Arabidopsis thaliana RPS8A Small ribosomal subunit protein eS8z

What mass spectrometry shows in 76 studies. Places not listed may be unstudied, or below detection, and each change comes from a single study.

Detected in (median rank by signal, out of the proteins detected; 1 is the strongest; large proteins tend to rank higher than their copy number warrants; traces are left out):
  mature pollen	no. 9 of 3700 (1 study)
  embryo	no. 38 of 1900 (1 study)
  cell suspension culture	no. 80 of 4800 (1 study)
  leaf trichomes	no. 39 of 940 (1 study)
  root	no. 98 of 5700 (6 studies, 22 to 200)
  whole plant	no. 120 of 4600 (5 studies, 74 to 270)
  seed	no. 120 of 4600 (2 studies)
  cultured cells	no. 150 of 3500 (3 studies, 31 to 290)
  shoot	no. 170 of 4400 (5 studies, 100 to 290)
  seedling	no. 170 of 3800 (20 studies, middle half 100 to 250)
  rosette	no. 150 of 2500 (5 studies, 110 to 260)
  leaf	no. 220 of 2300 (16 studies, middle half 140 to 290)
  seedling (Arabidopsis thaliana with Actinacidiphila bryophytorum)	no. 250 of 2400 (1 study)
  dry seed	no. 280 of 2800 (1 study)
  seedling (Arabidopsis thaliana with Actinacidiphila cocklensis)	no. 290 of 2400 (1 study)
  leaf epidermis	no. 370 of 3700 (1 study)
  leaf epidermis (Arabidopsis thaliana with Fusarium graminearum)	no. 410 of 3600 (1 study)

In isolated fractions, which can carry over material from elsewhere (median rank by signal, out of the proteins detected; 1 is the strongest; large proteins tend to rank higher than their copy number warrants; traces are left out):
  seed, polysomes	no. 18 of 5300 (1 study)
  root, plasma membrane	no. 36 of 4800 (1 study)
  seed, monosomes	no. 70 of 6300 (1 study)
  cultured cells, clathrin-coated vesicles	no. 61 of 3400 (1 study)
  leaf, membranes	no. 56 of 2600 (1 study)
  leaf, cell wall	no. 59 of 2300 (1 study)
  inflorescence, nuclei-enriched extract	no. 88 of 3200 (1 study)
  leaf, Golgi apparatus	no. 67 of 730 (1 study)
  cell suspension culture, soluble fraction	no. 250 of 6000 (1 study)
  leaf, thylakoid membranes	no. 150 of 2000 (1 study)
  leaf, soluble fraction	no. 160 of 2000 (2 studies, 81 to 240)
  hypocotyl, membranes	no. 110 of 910 (1 study)
  pollen, mitochondria	no. 180 of 880 (1 study)
  leaf nuclei, nuclear extract	no. 300 of 1600 (1 study)
  chloroplasts	no. 620 of 3700 (1 study)
  cotyledon, soluble fraction	no. 450 of 1800 (1 study)
  hypocotyl, cytosol	no. 660 of 2900 (1 study)

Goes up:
  Arabidopsis thaliana suspension cell cultures | phosphate vs phosphate-starved | 1.8-fold (n=4)
  rosette leaves of Arabidopsis thaliana Col-0 plants | combined high light and chilling stress (72 h) vs control conditions, in Col-0 | 3.5-fold (n=3)
  seeds of Arabidopsis thaliana Col-0 | 26 h vs 6 h after imbibition | 1.6-fold (n=3)
  shoots of Arabidopsis thaliana seedlings | 48 h phosphate resupply vs continued phosphate starvation | 1.9-fold (n=4)

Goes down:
  rosette leaves of hydroponically grown Arabidopsis thaliana Col-0 plants | simultaneous copper and iron deficiency vs control | 1.7-fold (n=4)
  seeds of Arabidopsis thaliana accession Cvi-0 vs seeds of Arabidopsis thaliana accession Col-0 | Cvi-0 vs Col-0, imbibed seeds, monosomal fraction | 19-fold (n=3)
  seeds of Arabidopsis thaliana accession Cvi-0 vs seeds of Arabidopsis thaliana accession Col-0 | Cvi-0 vs Col-0, imbibed seeds, polysomal fraction | 2.3-fold (n=3)
  Arabidopsis thaliana plants | nitrogen starvation vs control with nitrogen, in atg7 knockout | 1.8-fold (n=4)